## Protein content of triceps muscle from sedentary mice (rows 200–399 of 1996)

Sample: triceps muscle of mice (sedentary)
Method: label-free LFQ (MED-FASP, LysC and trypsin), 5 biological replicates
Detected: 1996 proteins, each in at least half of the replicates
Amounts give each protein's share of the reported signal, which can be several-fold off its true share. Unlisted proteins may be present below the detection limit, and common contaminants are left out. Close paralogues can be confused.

Phka1 [P18826]: 0.027%; Phkb [Q7TSH2]: 0.027%; Pdlim3 [O70209]: 0.027%; Phb2 [O35129]: 0.026%; Myl3 [P09542]: 0.026%; Cavin1 [O54724]: 0.026%; Dcn [P28654]: 0.026%; Uba1 [Q02053]: 0.026%; Actb [P60710]: 0.026%; Cfl2 [P45591]: 0.026%.
Atp5mg [Q9CPQ8]: 0.025%; Adsl [P54822]: 0.025%; Calm1 [Q3UKW2]: 0.025%; Macrod1 [Q922B1]: 0.025%; Mylk2 [Q8VCR8]: 0.025%; Cand2 [Q6ZQ73]: 0.024%; Dync1h1 [Q9JHU4]: 0.024%; Vdac2 [Q60930]: 0.024%; Aldh6a1 [Q9EQ20]: 0.024%; Acat1 [Q8QZT1]: 0.024%.
Eef1g [Q9D8N0]: 0.023%; Fabp4 [P04117]: 0.023%; Pc [Q05920]: 0.022%; Uqcrq [Q9CQ69]: 0.022%; Actn1 [Q7TPR4]: 0.022%; Ldhb [P16125]: 0.022%; Prdx6 [O08709]: 0.022%; Col1a2 [Q01149]: 0.022%; Ndufa10 [Q99LC3]: 0.021%; Sypl2 [O89104]: 0.021%.
Cox6c [Q9CPQ1]: 0.021%; Capzb [P47757]: 0.021%; Jph2 [Q9ET78]: 0.021%; Mif [P34884]: 0.021%; Tecr [Q9CY27]: 0.021%; Prdx3 [P20108]: 0.02%; Decr1 [Q9CQ62]: 0.02%; Ndufa12 [Q7TMF3]: 0.02%; Uqcrb [Q9D855]: 0.02%; Ubr2 [Q6WKZ8]: 0.02%, found in 3 of 5.
Sod1 [P08228]: 0.019%; Coq8a [Q60936]: 0.019%; Sod2 [P09671]: 0.019%; Eif4a2 [P10630]: 0.019%; Aldh2 [P47738]: 0.019%; Aldh4a1 [Q8CHT0]: 0.019%; Speg [Q62407]: 0.019%; Lamc1 [P02468]: 0.019%; Ahnak [E9Q616]: 0.019%; Ppp2r1a [Q76MZ3]: 0.018%.
Ywhaz [P63101]: 0.018%; Cox6b1 [P56391]: 0.018%; Fhl1 [P97447]: 0.018%; Rpsa [P14206]: 0.018%; Oxct1 [Q9D0K2]: 0.018%; Unc45b [Q8CGY6]: 0.018%; Hint1 [P70349]: 0.018%; Lamb2 [Q61292]: 0.018%; Lmna [P48678]: 0.018%; Nid1 [P10493]: 0.017%.
Hsd17b10 [O08756]: 0.017%; Hadh [Q61425]: 0.017%; P4hb [P09103]: 0.017%; Fitm1 [Q91V79]: 0.017%; Fasn [P19096]: 0.017%; Npepps [Q11011]: 0.017%; Sdhb [Q9CQA3]: 0.017%; Lum [P51885]: 0.016%; Prdx2 [Q61171]: 0.016%; Prkar2a [Q8K1M3]: 0.016%.
Dhrs7c [Q8CHS7]: 0.016%; Coq9 [Q8K1Z0]: 0.016%; Sar1b [Q9CQC9]: 0.016%; Rab7a [P51150]: 0.016%; Crat [P47934]: 0.016%; Trip12 [G5E870]: 0.016%, found in 4 of 5; Glo1 [Q9CPU0]: 0.016%; Gyg1 [Q9R062]: 0.016%; Tufm [Q8BFR5]: 0.016%; Vcl [Q64727]: 0.015%.
Anxa2 [P07356]: 0.015%; Acads [Q07417]: 0.015%; Echs1 [Q8BH95]: 0.015%; Tnnt2 [P50752]: 0.015%; Col12a1 [Q60847]: 0.015%; Klhl40 [Q9D783]: 0.015%; Mpz [P27573]: 0.014%; Phkg1 [P07934]: 0.014%; Cmya5 [Q70KF4]: 0.014%; Hspa5 [P20029]: 0.014%.
Col1a1 [P11087]: 0.014%; Lgals1 [P16045]: 0.014%; Ehd2 [Q8BH64]: 0.014%; Eif5a [P63242]: 0.014%; Capn1 [O35350]: 0.014%; Eprs1 [Q8CGC7]: 0.014%; Tuba4a [P68368]: 0.013%; Cct6a [P80317]: 0.013%; Prelp [Q9JK53]: 0.013%; Cltc [Q68FD5]: 0.013%.
Ndufa6 [Q9CQZ5]: 0.013%; Gdi2 [Q61598]: 0.013%; Sh3bgr [Q9WUZ7]: 0.013%; Aspn [Q99MQ4]: 0.013%; Ndufb4 [Q9CQC7]: 0.013%; Sptan1 [A3KGU5]: 0.013%; Uqcr10 [Q8R1I1]: 0.013%; H1-2 [P15864]: 0.013%; Hspb2 [Q99PR8]: 0.013%; Uqcrh [P99028]: 0.012%.
Eci1 [P42125]: 0.012%; Ndufv2 [Q9D6J6]: 0.012%; Me1 [P06801]: 0.012%; Hpx [Q91X72]: 0.012%; Tcap [O70548]: 0.012%; C3 [P01027]: 0.012%; Jph1 [Q9ET80]: 0.012%; Prdx5 [P99029]: 0.012%; Hspe1 [Q64433]: 0.012%; Ndufb10 [Q9DCS9]: 0.011%.
Ivd [Q9JHI5]: 0.011%; Sgca [P82350]: 0.011%; Akr1b10 [G5E895]: 0.011%; Ces1d [Q8VCT4]: 0.011%; Anxa11 [P97384]: 0.011%; Pbxip1 [Q3TVI8]: 0.011%; Rpl18 [P35980]: 0.011%; Ube2n [P61089]: 0.011%; Ndufa2 [Q9CQ75]: 0.011%; Camk2a [P11798]: 0.011%.
Aifm1 [Q9Z0X1]: 0.011%; Gstm2 [P15626]: 0.011%; Atp5me [Q06185]: 0.011%; Ca2 [P00920]: 0.011%; Ppia [P17742]: 0.01%; Tnxb [O35452]: 0.01%; Mpc2 [Q9D023]: 0.01%; Nol3 [Q9D1X0]: 0.01%; Mtco1 [P00397]: 0.01%; Cox6a2 [P43023]: 0.01%.
Ndufs7 [Q9DC70]: 0.01%; Myh9 [Q8VDD5]: 0.01%; Serpina1b [P22599]: 0.01%; Samm50 [Q8BGH2]: 0.01%; Myl2 [P51667]: 0.01%; Cpt2 [P52825]: 0.01%; Ndufa8 [Q9DCJ5]: 0.01%; Ybx3 [Q9JKB3]: 0.01%; Prkaca [P05132]: 0.01%; Atp5f1d [Q9D3D9]: 0.0099%.
Prdx4 [O08807]: 0.0098%; Rps4x [P62702]: 0.0098%; Epb41 [P48193]: 0.0098%; Etfdh [Q921G7]: 0.0098%; Hrc [G5E8J6]: 0.0096%; Ola1 [Q9CZ30]: 0.0096%; Ube2l3 [P68037]: 0.0096%; Rps9 [Q6ZWN5]: 0.0095%; Rps3 [P62908]: 0.0095%; Arhgdia [Q99PT1]: 0.0095%.
Selenbp1/Selenbp2 [P17563]: 0.0094%; Dhdh [Q9DBB8]: 0.0093%; Stip1 [Q60864]: 0.0093%; Oplah [Q8K010]: 0.0093%; Spr [Q64105]: 0.0093%; Hsd17b4 [P51660]: 0.0092%; Pzp [Q61838]: 0.0092%; Ndufab1 [Q9CR21]: 0.0092%; Rps13 [P62301]: 0.0092%; Calr [P14211]: 0.0092%.
Stac3 [Q8BZ71]: 0.0092%; Lrpprc [Q6PB66]: 0.0092%; Atic [Q9CWJ9]: 0.0091%; Cse1l [Q9ERK4]: 0.0091%; Psmd2 [Q8VDM4]: 0.0091%; Camk2g [Q923T9]: 0.0091%; Rpl6 [P47911]: 0.0091%; Rpl4 [Q9D8E6]: 0.009%; Adh5 [P28474]: 0.0088%; Atp5f1e [P56382]: 0.0088%.
Pdhx [Q8BKZ9]: 0.0088%; Myom3 [A2ABU4]: 0.0087%; Dars1 [Q922B2]: 0.0087%; Dnm1l [Q8K1M6]: 0.0087%; Capns1 [O88456]: 0.0086%; Ahsg [P29699]: 0.0085%; Dcps [Q9DAR7]: 0.0085%; Rps2 [P25444]: 0.0085%; Smtnl2 [Q8CI12]: 0.0084%; Anxa5 [P48036]: 0.0084%.
Cox7a1 [P56392]: 0.0084%; Ecpas [Q6PDI5]: 0.0084%; Ndufa5 [Q9CPP6]: 0.0083%; Ppp1r3a [Q99MR9]: 0.0083%; Dnpep [Q9Z2W0]: 0.0083%; Pgp [Q8CHP8]: 0.0082%; Ndufs8 [Q8K3J1]: 0.0082%; Pccb [Q99MN9]: 0.0082%; Ndufs5 [Q99LY9]: 0.0082%; Pdk2 [Q9JK42]: 0.0081%.